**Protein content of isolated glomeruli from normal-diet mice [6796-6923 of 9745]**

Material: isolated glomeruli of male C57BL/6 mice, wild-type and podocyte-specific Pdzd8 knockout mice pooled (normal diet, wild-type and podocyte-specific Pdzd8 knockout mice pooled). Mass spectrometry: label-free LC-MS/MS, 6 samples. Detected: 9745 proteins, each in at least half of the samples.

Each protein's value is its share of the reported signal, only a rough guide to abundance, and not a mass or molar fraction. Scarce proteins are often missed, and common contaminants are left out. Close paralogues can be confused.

| gene | description | amount (ppm) |
| --- | --- | --- |
| Cda | Cytidine deaminase | 3.5 |
| Oasl2 | 2'-5'-oligoadenylate synthase-like protein 2 | 3.5 |
| Ntmt1 | N-terminal Xaa-Pro-Lys N-methyltransferase 1 | 3.5 |
| Tle3 | Transducin-like enhancer protein 3 | 3.5 |
| Thsd4 | Thrombospondin type-1 domain-containing protein 4 | 3.5 |
| Ifngr1 | Interferon gamma receptor 1 | 3.5 |
| Gid4 | Glucose-induced degradation protein 4 homolog | 3.5 |
| Fbxo45 | F-box/SPRY domain-containing protein 1 | 3.5 |
| Ugt2b37 | UDP-glucuronosyltransferase | 3.5 |
| Nudt4 | Diphosphoinositol polyphosphate phosphohydrolase 2 | 3.5 |
| Anapc10 | Anaphase-promoting complex subunit 10 | 3.5 |
| Depdc5 | GATOR1 complex protein DEPDC5 | 3.5 |
| Itfg2 | KICSTOR complex protein ITFG2 | 3.5 |
| Vps54 | Vacuolar protein sorting-associated protein 54 | 3.5 |
| Gamt | Guanidinoacetate N-methyltransferase | 3.5 |
| Sp2 | Transcription factor Sp2 | 3.5 |
| Bicra | BRD4-interacting chromatin-remodeling complex-associated protein | 3.5 |
| Ripor2 | Rho family-interacting cell polarization regulator 2 | 3.5 |
| Usp18 | Ubl carboxyl-terminal hydrolase 18 | 3.5 |
| Polk | DNA polymerase kappa | 3.5 |
| Lpcat2 | Lysophosphatidylcholine acyltransferase 2 | 3.5 |
| Dipk2a | Divergent protein kinase domain 2A | 3.5 |
| Fads1 | Acyl-CoA (8-3)-desaturase | 3.4 |
| Adgrl3 | Adhesion G protein-coupled receptor L3 | 3.4 |
| Phc1 | Polyhomeotic-like protein 1 | 3.4 |
| Ap5z1 | AP-5 complex subunit zeta-1 | 3.4 |
| Tnks | Poly [ADP-ribose] polymerase tankyrase-1 | 3.4 |
| Pik3c2b | Phosphatidylinositol-4-phosphate 3-kinase | 3.4 |
| Taf11 | Transcription initiation factor TFIID subunit 11 | 3.4 |
| Adck2 | Uncharacterized aarF domain-containing protein kinase 2 | 3.4 |
| Mrps33 | Small ribosomal subunit protein mS33 | 3.4 |
| Ddc | Aromatic-L-amino-acid decarboxylase | 3.4 |
| Ambra1 | Activating molecule in BECN1-regulated autophagy protein 1 | 3.4 |
| Znf574 | Zinc finger protein 574 | 3.4 |
| Bicd1 | Protein bicaudal D homolog 1 | 3.4 |
| Ccdc134 | Coiled-coil domain-containing protein 134 | 3.4 |
| Tpst2 | Protein-tyrosine sulfotransferase 2 | 3.4 |
| Mapk7 | Mitogen-activated protein kinase 7 | 3.4 |
| Zbtb4 | Zinc finger and BTB domain-containing protein 4 | 3.4 |
| Rgs12 | Regulator of G-protein signaling 12 | 3.4 |
| Ino80c | INO80 complex subunit C | 3.4 |
| Ambp | Protein AMBP | 3.4 |
| Ttyh2 | Protein tweety homolog 2 | 3.4 |
| Adissp | Adipose-secreted signaling protein | 3.4 |
| Lgr4 | Leucine-rich repeat-containing G-protein coupled receptor 4 | 3.4 |
| Phf11 | PHD finger protein 11 | 3.4 |
| Talpid3 | Protein TALPID3 | 3.4 |
| C1qa | Complement C1q subcomponent subunit A | 3.4 |
| Cop1 | E3 ubiquitin-protein ligase COP1 | 3.4 |
| Tefm | Transcription elongation factor, mitochondrial | 3.4 |
| Tmem41a | Transmembrane protein 41A | 3.4 |
| Cbs | Cystathionine beta-synthase | 3.4 |
| Znf787 | Zinc finger protein 787 | 3.4 |
| Caskin1 | Caskin-1 | 3.4 |
| Gtf2h4 | General transcription factor IIH subunit 4 | 3.4 |
| Pttg1ip | Pituitary tumor-transforming gene 1 protein-interacting protein | 3.4 |
| Ca5b | Carbonic anhydrase 5B, mitochondrial | 3.4 |
| Peds1 | Plasmanylethanolamine desaturase 1 | 3.4 |
| Mest | Mesoderm-specific transcript protein | 3.4 |
| Frs2 | Fibroblast growth factor receptor substrate 2 | 3.4 |
| Tmtc1 | Protein O-mannosyl-transferase TMTC1 | 3.4 |
| Cep128 | Centrosomal protein of 128 kDa | 3.4 |
| Wdsub1 | WD repeat, SAM and U-box domain-containing protein 1 | 3.4 |
| Nsmce3 | Non-structural maintenance of chromosomes element 3 homolog | 3.4 |
| Shtn1 | Shootin-1 | 3.4 |
| Spry4 | Protein sprouty homolog 4 | 3.4 |
| Myl4 | Myosin light chain 4 | 3.4 |
| Vcpkmt | Protein N-lysine methyltransferase METTL21D | 3.4 |
| Mak16 | Protein MAK16 homolog | 3.4 |
| Tmcc1 | Transmembrane and coiled-coil domains protein 1 | 3.3 |
| Zfp472 | Zinc finger protein 472 | 3.3 |
| Dnajc21 | DnaJ homolog subfamily C member 21 | 3.3 |
| Sf3b4 | Splicing factor 3B subunit 4 | 3.3 |
| Q9D9H8 | Mitochondrial protein C2orf69 homolog | 3.3 |
| C1qtnf7 | Complement C1q tumor necrosis factor-related protein 7 | 3.3 |
| Hmgxb4 | HMG box domain-containing 4 | 3.3 |
| Churc1 | Protein Churchill | 3.3 |
| Ntan1 | Protein N-terminal asparagine amidohydrolase | 3.3 |
| Acvr2a | Activin receptor type-2A | 3.3 |
| Cep152 | Centrosomal protein of 152 kDa | 3.3 |
| Rogdi | Protein rogdi homolog | 3.3 |
| Q3U6N9 | UPF0488 protein C8orf33 homolog | 3.3 |
| Abca8b | ABC-type organic anion transporter ABCA8B | 3.3 |
| St7l | Suppressor of tumorigenicity 7 protein-like | 3.3 |
| Wdtc1 | WD and tetratricopeptide repeats protein 1 | 3.3 |
| Dnajc30 | DnaJ homolog subfamily C member 30, mitochondrial | 3.3 |
| Ift74 | Intraflagellar transport protein 74 homolog | 3.3 |
| Prickle2 | Prickle-like protein 2 | 3.3 |
| Ror2 | Tyrosine-protein kinase transmembrane receptor ROR2 | 3.3 |
| Sde2 | Splicing regulator SDE2 | 3.3 |
| Mboat2 | Membrane-bound glycerophospholipid O-acyltransferase 2 | 3.3 |
| Kbtbd4 | Kelch repeat and BTB domain-containing protein 4 | 3.3 |
| Bmpr1a | Bone morphogenetic protein receptor type-1A | 3.3 |
| Ift81 | Intraflagellar transport protein 81 homolog | 3.3 |
| Rflnb | Refilin-B | 3.3 |
| Slit3 | Slit homolog 3 protein | 3.3 |
| Msh3 | DNA mismatch repair protein Msh3 | 3.3 |
| Fbxw8 | F-box/WD repeat-containing protein 8 | 3.3 |
| Astn2 | Astrotactin-2 | 3.3 |
| Taf12 | Transcription initiation factor TFIID subunit 12 | 3.3 |
| Dpf3 | Zinc finger protein DPF3 | 3.3 |
| Mrps21 | Small ribosomal subunit protein bS21m | 3.3 |
| Tmem192 | Transmembrane protein 192 | 3.3 |
| Sec11c | Signal peptidase complex catalytic subunit SEC11C | 3.3 |
| Chmp4c | Charged multivesicular body protein 4c | 3.3 |
| Prdm11 | PR domain-containing protein 11 | 3.3 |
| Cracdl | Capping protein-inhibiting regulator of actin-like | 3.3 |
| Irak3 | Interleukin-1 receptor-associated kinase 3 | 3.3 |
| Gabpb1 | GA-binding protein subunit beta-1 | 3.3 |
| Supt7l | STAGA complex 65 subunit gamma | 3.3 |
| Tmem186 | Transmembrane protein 186 | 3.3 |
| Cox7a1 | Cytochrome c oxidase subunit 7A1, mitochondrial | 3.3 |
| Ercc6l2 | DNA excision repair protein ERCC-6-like 2 | 3.3 |
| Gpat4 | Glycerol-3-phosphate acyltransferase 4 | 3.3 |
| Lyrm2 | LYR motif-containing protein 2 | 3.3 |
| Nifk | MKI67 FHA domain-interacting nucleolar phosphoprotein | 3.3 |
| Ddx59 | Probable ATP-dependent RNA helicase DDX59 | 3.3 |
| Cpn1 | Carboxypeptidase N catalytic chain | 3.3 |
| Glyctk | Glycerate kinase | 3.3 |
| Gpc3 | Glypican-3 | 3.3 |
| Prag1 | Inactive tyrosine-protein kinase PRAG1 | 3.3 |
| Dtx3 | Probable E3 ubiquitin-protein ligase DTX3 | 3.3 |
| Patz1 | POZ (BTB) and AT hook-containing zinc finger 1 | 3.2 |
| Pias4 | E3 SUMO-protein ligase PIAS4 | 3.2 |
| Rpp40 | Ribonuclease P protein subunit p40 | 3.2 |
| Retreg1 | Reticulophagy regulator 1 | 3.2 |
| Tmem119 | Transmembrane protein 119 | 3.2 |
| Ddhd1 | Phospholipase DDHD1 | 3.2 |